APEX2 proximity labelling of Anxa1-Cre dopamine neurons in mouse substantia nigra pars compacta versus Cre-negative background, Lrrk2 G2019S knock-in (rows 1–194 of 1167)

A subset of midbrain dopamine neurons defined by Anxa1-Cre expressed the peroxidase APEX2. APEX2 biotinylates nearby proteins when given biotin-phenol and hydrogen peroxide, and these proteins were captured with streptavidin. The substantia nigra pars compacta holds the cell bodies and dendrites of these neurons. It was collected from Lrrk2 G2019S knock-in mice two hours after vehicle for the LRRK2 inhibitor MLi-2, and Cre-negative mice give the nonspecific background of the pull-down.

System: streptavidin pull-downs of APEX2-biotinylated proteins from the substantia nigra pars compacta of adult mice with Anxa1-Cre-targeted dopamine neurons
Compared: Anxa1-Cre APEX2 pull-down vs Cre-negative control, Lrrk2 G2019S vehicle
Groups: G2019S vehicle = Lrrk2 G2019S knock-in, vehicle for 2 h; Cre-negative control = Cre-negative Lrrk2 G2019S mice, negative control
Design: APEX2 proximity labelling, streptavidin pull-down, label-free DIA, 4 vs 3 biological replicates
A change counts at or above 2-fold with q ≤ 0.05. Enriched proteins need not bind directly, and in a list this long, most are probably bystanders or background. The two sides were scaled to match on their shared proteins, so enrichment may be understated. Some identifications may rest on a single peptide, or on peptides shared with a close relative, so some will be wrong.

Of 4227 proteins tested, 1167 were enriched.

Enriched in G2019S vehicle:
gene,name,fold change,q
Znf706,Zinc finger protein 706,1900x,5e-06
Akap8,A-kinase anchor protein 8,1000x,9e-05
Cnksr2,Connector enhancer of kinase suppressor of ras 2,650x,0.003
Ankrd17,Ankyrin repeat domain-containing protein 17,630x,6e-06
Ubac2,Ubiquitin-associated domain-containing protein 2,400x,0.007
Stau1,Double-stranded RNA-binding protein Staufen homolog 1,390x,0.003
Mios,GATOR2 complex protein MIOS,360x,0.002
Apba1,Amyloid-beta A4 precursor protein-binding family A member 1,190x,4e-06
Kctd1,BTB/POZ domain-containing protein KCTD1,160x,0.02
Cwf19l2,CWF19-like protein 2,82x,0.02
Mettl13,eEF1A lysine and N-terminal methyltransferase,62x,0.02
Pde4dip,Myomegalin,59x,0.03
Fkbp5,Peptidyl-prolyl cis-trans isomerase FKBP5,55x,0.0003
Prodh,"Proline dehydrogenase 1, mitochondrial",50x,4e-06
Celf6,CUGBP Elav-like family member 6,36x,2e-05
Stim2,Stromal interaction molecule 2,36x,5e-05
Ptpra,Receptor-type tyrosine-protein phosphatase alpha,35x,0.0004
Tbc1d15,TBC1 domain family member 15,35x,6e-06
Odf2,Outer dense fiber protein 2,29x,0.0003
Map3k12,Mitogen-activated protein kinase kinase kinase 12,29x,0.0003
Hebp1,Heme-binding protein 1,26x,5e-06
Tnpo3,Transportin-3,26x,5e-06
Th,Tyrosine 3-monooxygenase,24x,0.0002
Grk6,G protein-coupled receptor kinase 6,22x,0.01
Uba6,Ubiquitin-like modifier-activating enzyme 6,21x,0.0003
Lmtk3,Serine/threonine-protein kinase LMTK3,19x,9e-05
Rpl37a,Large ribosomal subunit protein eL43,19x,0.004
Exoc2,Exocyst complex component 2,19x,0.0003
Eif3a,Eukaryotic translation initiation factor 3 subunit A,18x,0.0005
Tbk1,Serine/threonine-protein kinase TBK1,17x,0.0003
Aifm3,Apoptosis-inducing factor 3,17x,0.01
Stam,Signal transducing adapter molecule 1,17x,0.0002
Cpm,Carboxypeptidase M,14x,0.0004
Nup214,Nuclear pore complex protein Nup214,13x,0.03
Plekha7,Pleckstrin homology domain-containing family A member 7,13x,0.0002
Ubap2l,Ubiquitin-associated protein 2-like,12x,5e-05
Cacybp,Calcyclin-binding protein,12x,9e-05
Cnn3,Calponin-3,11x,0.0004
Cpne7,Copine-7,10x,0.0004
Rpl38,Large ribosomal subunit protein eL38,9.9x,0.0004
Gprin3,G protein-regulated inducer of neurite outgrowth 3,9.7x,0.0002
Psme1,Proteasome activator complex subunit 1,9.4x,0.0003
Dagla,Diacylglycerol lipase-alpha,9.2x,6e-05
Ddc,Aromatic-L-amino-acid decarboxylase,9.2x,0.0003
Fubp1,Far upstream element-binding protein 1,9.1x,0.0003
Rab27a,Ras-related protein Rab-27A,9x,0.02
Eci3,"Enoyl-CoA delta isomerase 3, peroxisomal",8.8x,0.005
Kcnd3,A-type voltage-gated potassium channel KCND3,8.7x,0.0002
Camsap1,Calmodulin-regulated spectrin-associated protein 1,8.7x,0.0001
Cadm2,Cell adhesion molecule 2,8.6x,0.0002
Eif3e,Eukaryotic translation initiation factor 3 subunit E,8.6x,0.0003
Dlg2,Disks large homolog 2,8.5x,0.002
Grin2a,"Glutamate receptor ionotropic, NMDA 2A",8.3x,0.02
Unc119,Protein unc-119 homolog A,8.3x,0.001
Mtmr9,Myotubularin-related protein 9,8.2x,0.01
Pip5k1c,Phosphatidylinositol 4-phosphate 5-kinase type-1 gamma,8.2x,0.0007
Eif3l,Eukaryotic translation initiation factor 3 subunit L,8.2x,8e-05
Gbf1,Golgi-specific brefeldin A-resistance guanine nucleotide exchange factor 1,8.2x,0.0001
Rnf14,E3 ubiquitin-protein ligase RNF14,8.1x,0.0003
Spock2,Testican-2,7.9x,0.03
Ptbp2,Polypyrimidine tract-binding protein 2,7.8x,0.002
Cops3,COP9 signalosome complex subunit 3,7.7x,0.0008
Magi2,"Membrane-associated guanylate kinase, WW and PDZ domain-containing protein 2",7.6x,0.0008
Vac14,Protein VAC14 homolog,7.6x,0.0003
Aldh1a1,Aldehyde dehydrogenase 1A1,7.4x,0.0006
Stx12,Syntaxin-12,7.4x,0.0005
Pals2,Protein PALS2,7.3x,0.001
Cdk14,Cyclin-dependent kinase 14,7.2x,0.0001
Keap1,Kelch-like ECH-associated protein 1,7.1x,0.0003
Dact3,Dapper homolog 3,7x,0.0003
Cpsf3,Cleavage and polyadenylation specificity factor subunit 3,6.9x,0.001
Caprin1,Caprin-1,6.9x,0.0006
Cdc37,Hsp90 co-chaperone Cdc37,6.9x,0.0005
Heatr5b,HEAT repeat-containing protein 5B,6.9x,0.001
Eif5b,Eukaryotic translation initiation factor 5B,6.8x,0.002
Uckl1,Uridine-cytidine kinase-like 1,6.6x,0.0003
Snx3,Sorting nexin-3,6.5x,0.0005
Psd,PH and SEC7 domain-containing protein 1,6.5x,0.0005
Snx2,Sorting nexin-2,6.5x,9e-05
Prex1,"Phosphatidylinositol 3,4,5-trisphosphate-dependent Rac exchanger 1 protein",6.5x,0.001
Hsp90ab1,Heat shock protein HSP 90-beta,6.5x,0.0003
Upf1,Regulator of nonsense transcripts 1,6.4x,0.0003
Fermt2,Fermitin family homolog 2,6.4x,0.0006
Rundc3a,RUN domain-containing protein 3A,6.4x,0.0002
Eif4g1,Eukaryotic translation initiation factor 4 gamma 1,6.4x,0.0003
Frs3,Fibroblast growth factor receptor substrate 3,6.3x,0.002
Srp68,Signal recognition particle subunit SRP68,6.3x,0.002
Klc2,Kinesin light chain 2,6.2x,0.0003
Rab11fip2,Rab11 family-interacting protein 2,6.1x,0.0005
Tfrc,Transferrin receptor protein 1,6x,0.0006
Fbxo10,F-box only protein 10,6x,0.0005
Uchl5,Ubiquitin carboxyl-terminal hydrolase isozyme L5,6x,0.0007
Rps5,Small ribosomal subunit protein uS7,5.9x,0.01
Numb,Protein numb homolog,5.9x,0.003
Lyst,Lysosomal-trafficking regulator,5.9x,0.004
Galk2,N-acetylgalactosamine kinase,5.9x,0.008
Eps15l1,Epidermal growth factor receptor substrate 15-like 1,5.8x,0.0008

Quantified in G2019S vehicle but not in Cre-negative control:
gene,protein,replicates detected
Dstyk,Dual serine/threonine and tyrosine protein kinase,4/4
Lrp1b,Low-density lipoprotein receptor-related protein 1B,4/4
Oxsm,"3-oxoacyl-[acyl-carrier-protein] synthase, mitochondrial",4/4
Mdga1,MAM domain-containing glycosylphosphatidylinositol anchor protein 1,4/4
Tuba1c,Tubulin alpha-1C chain,4/4
Maco1,Macoilin,4/4
Bdkrb2,B2 bradykinin receptor,4/4
Arvcf,Splicing regulator ARVCF,4/4
Cbln4,Cerebellin-4,4/4
Ufsp2,Ufm1-specific protease 2,4/4
Atp1a4,Sodium/potassium-transporting ATPase subunit alpha-4,4/4
Ppp1r37,Protein phosphatase 1 regulatory subunit 37,4/4
Adamtsl1,ADAMTS-like protein 1,4/4
Yeats2,YEATS domain-containing protein 2,4/4
Def6,Differentially expressed in FDCP 6,4/4
S100a11,Protein S100-A11,4/4
Ei24,Etoposide-induced protein 2.4,4/4
Dnm2,Dynamin-2,4/4
Wbp2,WW domain-binding protein 2,4/4
Actr3b,Actin-related protein 3B,4/4
Ankrd34b,Ankyrin repeat domain-containing protein 34B,4/4
Sncg,Gamma-synuclein,4/4
Vps28,Vacuolar protein sorting-associated protein 28 homolog,4/4
Dohh,Deoxyhypusine hydroxylase,4/4
Gcc2,GRIP and coiled-coil domain-containing protein 2,4/4
Mapk1ip1l,MAPK-interacting and spindle-stabilizing protein-like,4/4
Pgk2,Phosphoglycerate kinase 2,4/4
Knl1,Outer kinetochore KNL1 complex subunit KNL1,4/4
Cog6,Conserved oligomeric Golgi complex subunit 6,4/4
Rbms3,"RNA-binding motif, single-stranded-interacting protein 3",4/4
Fgfr3,Fibroblast growth factor receptor 3,4/4
Cdk5rap3,CDK5 regulatory subunit-associated protein 3,4/4
Lrrc75b,Leucine-rich repeat-containing protein 75B,4/4
Cep295,Centrosomal protein of 295 kDa,4/4
Tub,Tubby protein,4/4
Sdcbp,Syntenin-1,4/4
Erbb4,Receptor tyrosine-protein kinase erbB-4,4/4
Eml5,Echinoderm microtubule-associated protein-like 5,4/4
Slc12a1,Solute carrier family 12 member 1,4/4
Emd,Emerin,4/4
Usp11,Ubiquitin carboxyl-terminal hydrolase 11,4/4
Rangap1,Ran GTPase-activating protein 1,4/4
Sgpp1,Sphingosine-1-phosphate phosphatase 1,4/4
Nol3,Nucleolar protein 3,4/4
Bicd2,Protein bicaudal D homolog 2,4/4
Atp7a,Copper-transporting ATPase 1,4/4
Magee1,Melanoma-associated antigen E1,4/4
Psd2,PH and SEC7 domain-containing protein 2,4/4
Dgkh,Diacylglycerol kinase eta,4/4
Nf2,Merlin,4/4
Rit2,GTP-binding protein Rit2,4/4
Rabl3,Rab-like protein 3,4/4
Agfg1,Arf-GAP domain and FG repeat-containing protein 1,4/4
Dmd,Dystrophin,4/4
Hspa1l,Heat shock 70 kDa protein 1-like,4/4
Smc3,Structural maintenance of chromosomes protein 3,4/4
Ntrk3,NT-3 growth factor receptor,4/4
Prrc2b,Protein PRRC2B,4/4
Wdr44,WD repeat-containing protein 44,4/4
Msi2,RNA-binding protein Musashi homolog 2,4/4
Ociad1,OCIA domain-containing protein 1,4/4
Hp,Haptoglobin,4/4
Hmgcs1,"Hydroxymethylglutaryl-CoA synthase, cytoplasmic",4/4
Tuba8,Tubulin alpha-8 chain,4/4
Sez6l,Seizure 6-like protein,4/4
Carmil3,"Capping protein, Arp2/3 and myosin-I linker protein 3",4/4
Erbb2,Receptor tyrosine-protein kinase erbB-2,4/4
Kcnj6,G protein-activated inward rectifier potassium channel 2,4/4
Ubap2,Ubiquitin-associated protein 2,4/4
Ist1,IST1 homolog,4/4
Arhgef9,Rho guanine nucleotide exchange factor 9,4/4
Aig1,Androgen-induced gene 1 protein,4/4
Fbxl17,F-box/LRR-repeat protein 17,4/4
Usp47,Ubiquitin carboxyl-terminal hydrolase 47,4/4
Hook3,Protein Hook homolog 3,4/4
Cert1,Ceramide transfer protein,4/4
Eipr1,EARP and GARP complex-interacting protein 1,4/4
Itga3,Integrin alpha-3,4/4
Gpr179,G-protein coupled receptor 179,4/4
Kank4,KN motif and ankyrin repeat domain-containing protein 4,4/4
Clcn3,H(+)/Cl(-) exchange transporter 3,4/4
Gmds,"GDP-mannose 4,6 dehydratase",4/4
Ralgapa1,Ral GTPase-activating protein subunit alpha-1,4/4
Eppk1,Epiplakin,4/4
Rabep1,Rab GTPase-binding effector protein 1,4/4
Ttbk1,Tau-tubulin kinase 1,4/4
Sec23ip,SEC23-interacting protein,4/4
Dnajc7,DnaJ homolog subfamily C member 7,4/4
Sqstm1,Sequestosome-1,4/4
Homer2,Homer protein homolog 2,4/4
Rufy2,RUN and FYVE domain-containing protein 2,4/4
Iqcb1,IQ calmodulin-binding motif-containing protein 1,4/4
Tbck,TBC domain-containing protein kinase-like protein,4/4
Zwint,Outer kinetochore KNL1 complex subunit ZWINT,4/4
Nme7,Nucleoside diphosphate kinase homolog 7,4/4
Trim46,Tripartite motif-containing protein 46,4/4
Nipal3,NIPA-like protein 3,4/4

Tyrosine hydroxylase is enriched over background, confirming that labelling came from dopamine neurons. Several nuclear and RNA-binding proteins, such as Znf706, Akap8 and Staufen-1, rank near the top, which fits labelling of cell bodies rather than axons. These values measure enrichment over a background pull-down, not abundance, and very large folds mostly reflect near-background detection in the control.